== Protein content of human patient-derived colorectal cancer organoids (1 to 377 of 1132) ==

Organoids were grown from tumour tissue of patients with advanced colorectal cancer, some of whom had been heavily treated. These three-dimensional cultures keep many features of the original tumour epithelium. Here, protein lysates from organoid lines derived from several patients are combined to give an overall picture of what the organoids contain. The lines include a pair established from one patient's liver metastases before and after chemotherapy.

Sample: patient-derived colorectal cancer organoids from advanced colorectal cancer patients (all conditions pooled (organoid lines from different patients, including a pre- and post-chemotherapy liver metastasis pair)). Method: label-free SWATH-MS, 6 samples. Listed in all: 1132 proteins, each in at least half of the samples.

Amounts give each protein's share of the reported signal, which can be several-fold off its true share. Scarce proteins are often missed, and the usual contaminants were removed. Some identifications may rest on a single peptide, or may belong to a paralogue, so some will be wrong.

1. KRT8 (Keratin, type II cytoskeletal 8)	3.9%
2. KRT18 (Keratin, type I cytoskeletal 18)	3.8%
3. HSPD1 (60 kDa heat shock protein, mitochondrial)	1.8%
4. ACTG1 (Actin, cytoplasmic 2)	1.5%
5. KRT19 (Keratin, type I cytoskeletal 19)	1.4%
6. GAPDH (Glyceraldehyde-3-phosphate dehydrogenase)	1.3%
7. EEF1A1P5 (Putative elongation factor 1-alpha-like 3)	1.2%
8. LDHB (L-lactate dehydrogenase B chain)	1.1%
9. ENO1 (Alpha-enolase)	0.99%
10. PKM (Pyruvate kinase PKM)	0.99%
11. PDIA3 (Protein disulfide-isomerase A3)	0.97%
12. HSP90AB1 (Heat shock protein HSP 90-beta)	0.95%
13. ATP5F1B (ATP synthase F(1) complex subunit beta, mitochondrial)	0.9%
14. FABP1 (Fatty acid-binding protein, liver)	0.88%
15. MDH2 (Malate dehydrogenase, mitochondrial)	0.84%
16. TPI1 (Triosephosphate isomerase)	0.79%
17. HSPA8 (Heat shock cognate 71 kDa protein)	0.78%
18. LDHA (L-lactate dehydrogenase A chain)	0.77%
19. ANXA2 (Annexin A2)	0.72%
20. HSP90B1 (Endoplasmin)	0.71%
21. EEF2 (Elongation factor 2)	0.69%
22. VDAC1 (Non-selective voltage-gated ion channel VDAC1)	0.68%
23. PRDX1 (Peroxiredoxin-1)	0.67%
24. PGK1 (Phosphoglycerate kinase 1)	0.66%
25. HSPA5 (Endoplasmic reticulum chaperone BiP)	0.66%
26. LGALS4 (Galectin-4)	0.66%
27. PHB2 (Prohibitin-2)	0.66%
28. YWHAZ (14-3-3 protein zeta/delta)	0.66%
29. PPIB (Peptidyl-prolyl cis-trans isomerase B)	0.65%
30. PHB1 (Prohibitin 1)	0.56%
31. HNRNPA2B1 (Heterogeneous nuclear ribonucleoproteins A2/B1)	0.55%
32. HSP90AA1 (Heat shock protein HSP 90-alpha)	0.55%
33. ALDOA (Fructose-bisphosphate aldolase A)	0.54%
34. KRT20 (Keratin, type I cytoskeletal 20)	0.53%
35. IDH2 (Isocitrate dehydrogenase [NADP], mitochondrial)	0.51%
36. FASN (Fatty acid synthase)	0.5%
37. AHCY (Adenosylhomocysteinase)	0.49%
38. ATP5F1A (ATP synthase F(1) complex subunit alpha, mitochondrial)	0.49%
39. HSPA1B (Heat shock 70 kDa protein 1B)	0.47%
40. TKT (Transketolase)	0.47%
41. ANXA4 (Annexin A4)	0.46%
42. HNRNPC (Heterogeneous nuclear ribonucleoproteins C1/C2)	0.45%
43. VIL1 (Villin-1)	0.44%
44. PRDX2 (Peroxiredoxin-2)	0.43%
45. CCT8 (T-complex protein 1 subunit theta)	0.42%
46. CLTC (Clathrin heavy chain 1)	0.42%
47. RAN (GTP-binding nuclear protein Ran)	0.41%
48. RACK1 (Small ribosomal subunit protein RACK1)	0.4%
49. NCL (Nucleolin)	0.4%
50. TST (Thiosulfate sulfurtransferase)	0.39%
51. P4HB (Protein disulfide-isomerase)	0.38%
52. GANAB (Neutral alpha-glucosidase AB)	0.38%
53. HSD17B4 (Peroxisomal multifunctional enzyme type 2)	0.37%
54. MYH9 (Myosin-9)	0.37%
55. HNRNPK (Heterogeneous nuclear ribonucleoprotein K)	0.36%
56. GSTP1 (Glutathione S-transferase P)	0.36%
57. RPS3 (Small ribosomal subunit protein uS3)	0.36%
58. PRDX6 (Peroxiredoxin-6)	0.36%
59. YWHAE (14-3-3 protein epsilon)	0.35%
60. TUFM (Elongation factor Tu, mitochondrial)	0.35%
61. ALDH2 (Aldehyde dehydrogenase, mitochondrial)	0.34%
62. IDH1 (Isocitrate dehydrogenase [NADP] cytoplasmic)	0.33%
63. EEF1G (Elongation factor 1-gamma)	0.33%
64. RPLP0 (Large ribosomal subunit protein uL10)	0.32%
65. SHMT2 (Serine hydroxymethyltransferase, mitochondrial)	0.32%
66. PDIA4 (Protein disulfide-isomerase A4)	0.32%
67. RPSA (Small ribosomal subunit protein uS2)	0.31%
68. PDIA6 (Protein disulfide-isomerase A6)	0.31%
69. HSPE1 (10 kDa heat shock protein, mitochondrial)	0.31%
70. LMNA (Prelamin-A/C)	0.29%
71. PPIA (Peptidyl-prolyl cis-trans isomerase A)	0.29%
72. PEBP1 (Phosphatidylethanolamine-binding protein 1)	0.28%
73. CLIC1 (Chloride intracellular channel protein 1)	0.28%
74. LGALS3 (Galectin-3)	0.28%
75. HSPA9 (Stress-70 protein, mitochondrial)	0.27%
76. ATP5PO (ATP synthase peripheral stalk subunit OSCP, mitochondrial)	0.27%
77. ACTN4 (Alpha-actinin-4)	0.27%
78. ATIC (Bifunctional purine biosynthesis protein ATIC)	0.27%
79. ATP1A1 (Sodium/potassium-transporting ATPase subunit alpha-1)	0.27%
80. CBR1 (Carbonyl reductase [NADPH] 1)	0.26%
81. ETFB (Electron transfer flavoprotein subunit beta)	0.25%
82. LRPPRC (Leucine-rich PPR motif-containing protein, mitochondrial)	0.25%
83. VDAC2 (Non-selective voltage-gated ion channel VDAC2)	0.24%
84. CTSD (Cathepsin D)	0.24%
85. PA2G4 (Proliferation-associated protein 2G4)	0.24%
86. CFL1 (Cofilin-1)	0.24%
87. CCT6A (T-complex protein 1 subunit zeta)	0.24%
88. VCP (Transitional endoplasmic reticulum ATPase)	0.24%
89. TAGLN2 (Transgelin-2)	0.23%
90. GPI (Glucose-6-phosphate isomerase)	0.23%
91. TALDO1 (Transaldolase)	0.22%
92. RPN1 (Dolichyl-diphosphooligosaccharide--protein glycosyltransferase subunit 1)	0.22%
93. RPS27A (Ubiquitin-ribosomal protein eS31 fusion protein)	0.22%
94. CCT4 (T-complex protein 1 subunit delta)	0.21%
95. CKB (Creatine kinase B-type)	0.21%
96. EEF1D (Elongation factor 1-delta)	0.21%
97. GOT2 (Aspartate aminotransferase, mitochondrial)	0.21%
98. PHGDH (D-3-phosphoglycerate dehydrogenase)	0.21%
99. ECHS1 (Enoyl-CoA hydratase, mitochondrial)	0.2%
100. CCT3 (T-complex protein 1 subunit gamma)	0.2%
101. ALDH1A1 (Aldehyde dehydrogenase 1A1)	0.2%
102. FLNB (Filamin-B)	0.2%
103. GGH (Gamma-glutamyl hydrolase)	0.19%
104. PGD (6-phosphogluconate dehydrogenase, decarboxylating)	0.19%
105. DARS1 (Aspartate--tRNA ligase, cytoplasmic)	0.19%
106. CS (Citrate synthase, mitochondrial)	0.18%
107. CCT2 (T-complex protein 1 subunit beta)	0.18%
108. TCP1 (T-complex protein 1 subunit alpha)	0.18%
109. RAB7A (Ras-related protein Rab-7a)	0.18%
110. TRAP1 (Heat shock protein 75 kDa, mitochondrial)	0.18%
111. LGALS3BP (Galectin-3-binding protein)	0.18%
112. UQCRC1 (Cytochrome b-c1 complex subunit 1, mitochondrial)	0.18%
113. PARK7 (Parkinson disease protein 7)	0.18%
114. ACLY (ATP-citrate synthase)	0.18%
115. HADH (Hydroxyacyl-coenzyme A dehydrogenase, mitochondrial)	0.17%
116. PTBP1 (Polypyrimidine tract-binding protein 1)	0.17%
117. MVP (Major vault protein)	0.17%
118. NPM1 (Nucleophosmin)	0.17%
119. PSMA1 (Proteasome subunit alpha type-1)	0.17%
120. HNRNPA1 (Heterogeneous nuclear ribonucleoprotein A1)	0.17%
121. RAB11B (Ras-related protein Rab-11B)	0.17%
122. ACAA2 (3-ketoacyl-CoA thiolase, mitochondrial)	0.17%
123. SERPINB1 (Leukocyte elastase inhibitor)	0.17%
124. GDI2 (Rab GDP dissociation inhibitor beta)	0.17%
125. UBA1 (Ubiquitin-like modifier-activating enzyme 1)	0.17%
126. RUVBL2 (RuvB-like 2)	0.16%
127. XRCC6 (X-ray repair cross-complementing protein 6)	0.16%
128. ECH1 (Delta(3,5)-Delta(2,4)-dienoyl-CoA isomerase, mitochondrial)	0.16%
129. HADHB (Trifunctional enzyme subunit beta, mitochondrial)	0.16%
130. GSN (Gelsolin)	0.16%
131. ERP29 (Endoplasmic reticulum resident protein 29)	0.16%
132. CALR (Calreticulin)	0.15%
133. ETFA (Electron transfer flavoprotein subunit alpha, mitochondrial)	0.15%
134. UGDH (UDP-glucose 6-dehydrogenase)	0.15%
135. CCT7 (T-complex protein 1 subunit eta)	0.15%
136. EIF4A1 (Eukaryotic initiation factor 4A-I)	0.15%
137. MPST (3-mercaptopyruvate sulfurtransferase)	0.15%
138. CCT5 (T-complex protein 1 subunit epsilon)	0.15%
139. PDCD6IP (Programmed cell death 6-interacting protein)	0.15%
140. HSD17B10 (3-hydroxyacyl-CoA dehydrogenase type-2)	0.15%
141. PGAM1 (Phosphoglycerate mutase 1)	0.15%
142. AK2 (Adenylate kinase 2, mitochondrial)	0.15%
143. AGR2 (Anterior gradient protein 2 homolog)	0.15%
144. YWHAG (14-3-3 protein gamma)	0.14%
145. CANX (Calnexin)	0.14%
146. AKR1C3 (Aldo-keto reductase family 1 member C3)	0.14%
147. HNRNPM (Heterogeneous nuclear ribonucleoprotein M)	0.14%
148. IMPDH2 (Inosine-5'-monophosphate dehydrogenase 2)	0.14%
149. ACAT1 (Acetyl-CoA acetyltransferase, mitochondrial)	0.14%
150. PLEC (Plectin)	0.14%
151. RPS3A (Small ribosomal subunit protein eS1)	0.14%
152. CKMT1A (Creatine kinase U-type, mitochondrial)	0.13%
153. RPL11 (Large ribosomal subunit protein uL5)	0.13%
154. WDR1 (WD repeat-containing protein 1)	0.13%
155. GOT1 (Aspartate aminotransferase, cytoplasmic)	0.13%
156. DLST (Dihydrolipoyllysine-residue succinyltransferase component of 2-oxoglutarate dehydrogenase complex, mitochondrial)	0.13%
157. CSE1L (Exportin-2)	0.13%
158. ANXA3 (Annexin A3)	0.13%
159. OAT (Ornithine aminotransferase, mitochondrial)	0.13%
160. PFN1 (Profilin-1)	0.13%
161. CAP1 (Adenylyl cyclase-associated protein 1)	0.12%
162. MDH1 (Malate dehydrogenase, cytoplasmic)	0.12%
163. HSPB1 (Heat shock protein beta-1)	0.12%
164. DECR1 (2,4-dienoyl-CoA reductase [(3E)-enoyl-CoA-producing], mitochondrial)	0.12%
165. TUBB4B (Tubulin beta-4B chain)	0.12%
166. PTGES3 (Prostaglandin E synthase 3)	0.12%
167. H4C1 (Histone H4)	0.12%
168. ANXA5 (Annexin A5)	0.12%
169. GLUD1 (Glutamate dehydrogenase 1, mitochondrial)	0.12%
170. HMGB1 (High mobility group protein B1)	0.12%
171. DHX9 (ATP-dependent RNA helicase A)	0.11%
172. NQO1 (NAD(P)H dehydrogenase [quinone] 1)	0.11%
173. HNRNPL (Heterogeneous nuclear ribonucleoprotein L)	0.11%
174. SND1 (Staphylococcal nuclease domain-containing protein 1)	0.11%
175. ALDH18A1 (Delta-1-pyrroline-5-carboxylate synthase)	0.11%
176. HADHA (Trifunctional enzyme subunit alpha, mitochondrial)	0.11%
177. YWHAQ (14-3-3 protein theta)	0.11%
178. DDX39B (Spliceosome RNA helicase DDX39B)	0.11%
179. GSTO1 (Glutathione S-transferase omega-1)	0.11%
180. HYOU1 (Hypoxia up-regulated protein 1)	0.11%
181. SPTBN1 (Spectrin beta chain, non-erythrocytic 1)	0.11%
182. VCL (Vinculin)	0.11%
183. MTHFD1 (C-1-tetrahydrofolate synthase, cytoplasmic)	0.11%
184. YWHAB (14-3-3 protein beta/alpha)	0.11%
185. PSMA7 (Proteasome subunit alpha type-7)	0.11%
186. PNP (Purine nucleoside phosphorylase)	0.11%
187. TXN (Thioredoxin)	0.11%
188. ACADVL (Very long-chain specific acyl-CoA dehydrogenase, mitochondrial)	0.11%
189. ACTR3 (Actin-related protein 3)	0.1%
190. GLO1 (Lactoylglutathione lyase)	0.1%
191. RPS18 (Small ribosomal subunit protein uS13)	0.1%
192. PRDX4 (Peroxiredoxin-4)	0.1%
193. EZR (Ezrin)	0.1%
194. HNRNPU (Heterogeneous nuclear ribonucleoprotein U)	0.1%
195. GMDS (GDP-mannose 4,6 dehydratase)	0.1%
196. EIF2S1 (Eukaryotic translation initiation factor 2 subunit 1)	0.1%
197. FKBP4 (Peptidyl-prolyl cis-trans isomerase FKBP4)	0.1%
198. RPS7 (Small ribosomal subunit protein eS7)	0.099%
199. SRSF1 (Serine/arginine-rich splicing factor 1)	0.098%
200. CYB5B (Cytochrome b5 type B)	0.098%
201. SFXN1 (Sideroflexin-1)	0.096%
202. PAICS (Bifunctional phosphoribosylaminoimidazole carboxylase/phosphoribosylaminoimidazole succinocarboxamide synthetase)	0.095%
203. UQCRC2 (Cytochrome b-c1 complex subunit 2, mitochondrial)	0.095%
204. EEF1B2 (Elongation factor 1-beta)	0.095%
205. PSMA4 (Proteasome subunit alpha type-4)	0.095%
206. QPRT (Nicotinate-nucleotide pyrophosphorylase [carboxylating])	0.094%
207. RUVBL1 (RuvB-like 1)	0.094%
208. XRCC5 (X-ray repair cross-complementing protein 5)	0.094%
209. KPNB1 (Importin subunit beta-1)	0.092%
210. H2BC13 (Histone H2B type 1-L)	0.092%
211. ARPC1B (Actin-related protein 2/3 complex subunit 1B)	0.092%
212. EPCAM (Epithelial cell adhesion molecule)	0.092%
213. HSPG2 (Basement membrane-specific heparan sulfate proteoglycan core protein)	0.091%
214. PSMA3 (Proteasome subunit alpha type-3)	0.091%
215. RPS15A (Small ribosomal subunit protein uS8)	0.09%
216. PCBP1 (Poly(rC)-binding protein 1)	0.09%
217. ILF2 (Interleukin enhancer-binding factor 2)	0.09%
218. ACO2 (Aconitate hydratase, mitochondrial)	0.089%
219. SDHA (Succinate dehydrogenase [ubiquinone] flavoprotein subunit, mitochondrial)	0.089%
220. BSG (Basigin)	0.087%
221. ERO1A (ERO1-like protein alpha)	0.087%
222. PRDX5 (Peroxiredoxin-5, mitochondrial)	0.086%
223. EPPK1 (Epiplakin)	0.086%
224. SUCLG1 (Succinate--CoA ligase [ADP/GDP-forming] subunit alpha, mitochondrial)	0.086%
225. ELAVL1 (ELAV-like protein 1)	0.086%
226. PSMD11 (26S proteasome non-ATPase regulatory subunit 11)	0.085%
227. FARSB (Phenylalanine--tRNA ligase beta subunit)	0.084%
228. RPS16 (Small ribosomal subunit protein uS9)	0.084%
229. APMAP (Adipocyte plasma membrane-associated protein)	0.083%
230. ESD (S-formylglutathione hydrolase)	0.083%
231. SPTAN1 (Spectrin alpha chain, non-erythrocytic 1)	0.081%
232. PDHB (Pyruvate dehydrogenase E1 component subunit beta, mitochondrial)	0.081%
233. NARS1 (Asparagine--tRNA ligase, cytoplasmic)	0.08%
234. GARS1 (Glycine--tRNA ligase)	0.08%
235. INS (Insulin)	0.08%
236. RBMX (RNA-binding motif protein, X chromosome)	0.079%
237. JUP (Junction plakoglobin)	0.078%
238. SLC3A2 (Amino acid transporter heavy chain SLC3A2)	0.078%
239. HEXB (Beta-hexosaminidase subunit beta)	0.078%
240. VDAC3 (Non-selective voltage-gated ion channel VDAC3)	0.078%
241. PYGB (Glycogen phosphorylase, brain form)	0.078%
242. IARS1 (Isoleucine--tRNA ligase, cytoplasmic)	0.078%
243. ILF3 (Interleukin enhancer-binding factor 3)	0.078%
244. ALDH1B1 (Aldehyde dehydrogenase X, mitochondrial)	0.077%
245. ETHE1 (Persulfide dioxygenase ETHE1, mitochondrial)	0.077%
246. PSMA6 (Proteasome subunit alpha type-6)	0.077%
247. PSME1 (Proteasome activator complex subunit 1)	0.076%
248. GPA33 (Cell surface A33 antigen)	0.076%
249. RPL12 (Large ribosomal subunit protein uL11)	0.076%
250. PCBP2 (Poly(rC)-binding protein 2)	0.076%
251. CES2 (Cocaine esterase)	0.076%
252. CPNE1 (Copine-1)	0.074%
253. PRDX3 (Thioredoxin-dependent peroxide reductase, mitochondrial)	0.074%
254. DSP (Desmoplakin)	0.074%
255. S100A6 (Protein S100-A6)	0.073%
256. PRKDC (DNA-dependent protein kinase catalytic subunit)	0.073%
257. TXNDC5 (Thioredoxin domain-containing protein 5)	0.073%
258. PABPC1 (Polyadenylate-binding protein 1)	0.073%
259. AARS1 (Alanine--tRNA ligase, cytoplasmic)	0.073%
260. IDH3A (Isocitrate dehydrogenase [NAD] subunit alpha, mitochondrial)	0.072%
261. ANXA7 (Annexin A7)	0.072%
262. AK3 (GTP:AMP phosphotransferase AK3, mitochondrial)	0.072%
263. NIPSNAP1 (Protein NipSnap homolog 1)	0.072%
264. STIP1 (Stress-induced-phosphoprotein 1)	0.072%
265. ATP5F1C (ATP synthase F(1) complex subunit gamma, mitochondrial)	0.072%
266. ASS1 (Argininosuccinate synthase)	0.072%
267. EFHD2 (EF-hand domain-containing protein D2)	0.071%
268. DHX15 (ATP-dependent RNA helicase DHX15)	0.071%
269. GSTM3 (Glutathione S-transferase Mu 3)	0.071%
270. PSMB5 (Proteasome subunit beta type-5)	0.07%
271. COX4I1 (Cytochrome c oxidase subunit 4 isoform 1, mitochondrial)	0.07%
272. CPNE3 (Copine-3)	0.07%
273. VPS35 (Vacuolar protein sorting-associated protein 35)	0.07%
274. LAP3 (Cytosol aminopeptidase)	0.069%
275. RAB2A (Ras-related protein Rab-2A)	0.069%
276. UQCRFS1 (Cytochrome b-c1 complex subunit Rieske, mitochondrial)	0.069%
277. NONO (Non-POU domain-containing octamer-binding protein)	0.069%
278. MIF (Macrophage migration inhibitory factor)	0.069%
279. MYL6 (Myosin light polypeptide 6)	0.069%
280. RPL30 (Large ribosomal subunit protein eL30)	0.068%
281. ACSL5 (Long-chain-fatty-acid--CoA ligase 5)	0.068%
282. APRT (Adenine phosphoribosyltransferase)	0.068%
283. DDOST (Dolichyl-diphosphooligosaccharide--protein glycosyltransferase 48 kDa subunit)	0.068%
284. PSME3 (Proteasome activator complex subunit 3)	0.067%
285. PCNA (Proliferating cell nuclear antigen)	0.067%
286. DDX3X (ATP-dependent RNA helicase DDX3X)	0.067%
287. RPL10A (Large ribosomal subunit protein uL1)	0.067%
288. PDHA1 (Pyruvate dehydrogenase E1 component subunit alpha, somatic form, mitochondrial)	0.066%
289. HNRNPH3 (Heterogeneous nuclear ribonucleoprotein H3)	0.065%
290. HNRNPF (Heterogeneous nuclear ribonucleoprotein F)	0.065%
291. EIF3E (Eukaryotic translation initiation factor 3 subunit E)	0.065%
292. GFPT1 (Glutamine--fructose-6-phosphate aminotransferase [isomerizing] 1)	0.065%
293. APEX1 (DNA repair nuclease/redox regulator APEX1)	0.064%
294. ANXA11 (Annexin A11)	0.064%
295. CTNNB1 (Catenin beta-1)	0.063%
296. SDHB (Succinate dehydrogenase [ubiquinone] iron-sulfur subunit, mitochondrial)	0.063%
297. SSBP1 (Single-stranded DNA-binding protein, mitochondrial)	0.063%
298. VPS29 (Vacuolar protein sorting-associated protein 29)	0.063%
299. PRKCSH (Glucosidase 2 subunit beta)	0.062%
300. SFN (14-3-3 protein sigma)	0.062%
301. TUBB (Tubulin beta chain)	0.062%
302. LMAN2 (Vesicular integral-membrane protein VIP36)	0.062%
303. PSMA5 (Proteasome subunit alpha type-5)	0.061%
304. EIF3B (Eukaryotic translation initiation factor 3 subunit B)	0.061%
305. LYPLA1 (Acyl-protein thioesterase 1)	0.061%
306. SORD (Sorbitol dehydrogenase)	0.061%
307. RALY (RNA-binding protein Raly)	0.061%
308. RPS20 (Small ribosomal subunit protein uS10)	0.061%
309. PSAT1 (Phosphoserine aminotransferase)	0.061%
310. HNRNPD (Heterogeneous nuclear ribonucleoprotein D0)	0.061%
311. SFPQ (Splicing factor, proline- and glutamine-rich)	0.061%
312. FBL (rRNA 2'-O-methyltransferase fibrillarin)	0.06%
313. TPM3 (Tropomyosin alpha-3 chain)	0.06%
314. SSB (Lupus La protein)	0.06%
315. DPEP1 (Dipeptidase 1)	0.06%
316. CAND1 (Cullin-associated NEDD8-dissociated protein 1)	0.06%
317. ANXA1 (Annexin A1)	0.06%
318. CAT (Catalase)	0.059%
319. EIF2S3 (Eukaryotic translation initiation factor 2 subunit 3)	0.059%
320. RCC2 (Protein RCC2)	0.059%
321. CACYBP (Calcyclin-binding protein)	0.058%
322. SF3B3 (Splicing factor 3B subunit 3)	0.057%
323. TMED7 (Transmembrane emp24 domain-containing protein 7)	0.057%
324. AKR1A1 (Aldo-keto reductase family 1 member A1)	0.057%
325. DYNC1H1 (Cytoplasmic dynein 1 heavy chain 1)	0.057%
326. SLC25A5 (ADP/ATP translocase 2)	0.057%
327. PPP2R1A (Serine/threonine-protein phosphatase 2A 65 kDa regulatory subunit A alpha isoform)	0.057%
328. IMMT (MICOS complex subunit MIC60)	0.056%
329. COMT (Catechol O-methyltransferase)	0.056%
330. KHSRP (Far upstream element-binding protein 2)	0.055%
331. G6PD (Glucose-6-phosphate 1-dehydrogenase)	0.055%
332. GART (Trifunctional purine biosynthetic protein adenosine-3)	0.055%
333. HMGCS2 (Hydroxymethylglutaryl-CoA synthase, mitochondrial)	0.055%
334. PSMB1 (Proteasome subunit beta type-1)	0.055%
335. CHCHD3 (MICOS complex subunit MIC19)	0.054%
336. CNDP2 (Cytosolic non-specific dipeptidase)	0.054%
337. MLEC (Malectin)	0.054%
338. EIF4E (Eukaryotic translation initiation factor 4E)	0.054%
339. DPYSL2 (Dihydropyrimidinase-related protein 2)	0.054%
340. H3C15 (Histone H3.2)	0.053%
341. COPG1 (Coatomer subunit gamma-1)	0.053%
342. STOML2 (Stomatin-like protein 2, mitochondrial)	0.053%
343. COPB1 (Coatomer subunit beta)	0.053%
344. ARHGDIA (Rho GDP-dissociation inhibitor 1)	0.053%
345. RPS19 (Small ribosomal subunit protein eS19)	0.053%
346. AKR1B10 (Aldo-keto reductase family 1 member B10)	0.053%
347. DPP3 (Dipeptidyl peptidase 3)	0.052%
348. ALDOC (Fructose-bisphosphate aldolase C)	0.052%
349. QARS1 (Glutamine--tRNA ligase)	0.052%
350. PPA2 (Inorganic pyrophosphatase 2, mitochondrial)	0.051%
351. DLAT (Dihydrolipoyllysine-residue acetyltransferase component of pyruvate dehydrogenase complex, mitochondrial)	0.051%
352. FABP5 (Fatty acid-binding protein 5)	0.051%
353. PPA1 (Inorganic pyrophosphatase)	0.051%
354. LMNB1 (Lamin-B1)	0.05%
355. PSMD14 (26S proteasome non-ATPase regulatory subunit 14)	0.05%
356. AK1 (Adenylate kinase isoenzyme 1)	0.05%
357. RPS5 (Small ribosomal subunit protein uS7)	0.05%
358. RNH1 (Ribonuclease inhibitor)	0.05%
359. EIF5 (Eukaryotic translation initiation factor 5)	0.049%
360. TARS1 (Threonine--tRNA ligase 1, cytoplasmic)	0.049%
361. CSTB (Cystatin-B)	0.049%
362. HSPA4 (Heat shock 70 kDa protein 4)	0.049%
363. ACAT2 (Acetyl-CoA acetyltransferase, cytosolic)	0.049%
364. SRSF3 (Serine/arginine-rich splicing factor 3)	0.048%
365. NDRG1 (Protein NDRG1)	0.048%
366. POR (NADPH--cytochrome P450 reductase)	0.048%
367. HPRT1 (Hypoxanthine-guanine phosphoribosyltransferase)	0.047%
368. ST13 (Hsc70-interacting protein)	0.047%
369. SNRPA (U1 small nuclear ribonucleoprotein A)	0.046%
370. SSR1 (Translocon-associated protein subunit alpha)	0.046%
371. CTSC (Dipeptidyl peptidase 1)	0.046%
372. CAPZA1 (F-actin-capping protein subunit alpha-1)	0.046%
373. GLOD4 (Glyoxalase domain-containing protein 4)	0.046%
374. ERP44 (Endoplasmic reticulum resident protein 44)	0.045%
375. PCK2 (Phosphoenolpyruvate carboxykinase [GTP], mitochondrial)	0.045%
376. RPN2 (Dolichyl-diphosphooligosaccharide--protein glycosyltransferase subunit 2)	0.045%
377. PTGES2 (Prostaglandin E synthase 2)	0.045%

Besides keratins 8, 18, 19 and 20, the organoids carry intestinal epithelial markers such as liver-type fatty acid-binding protein (FABP1), galectin-4 and villin-1, consistent with colonic differentiation. Glycolytic enzymes and chaperones make up much of the remaining high-abundance proteins. Values are each protein's share of the total measured protein signal, not absolute amounts. Two of the organoid lines come from the same patient, so the replicates are not all from separate individuals.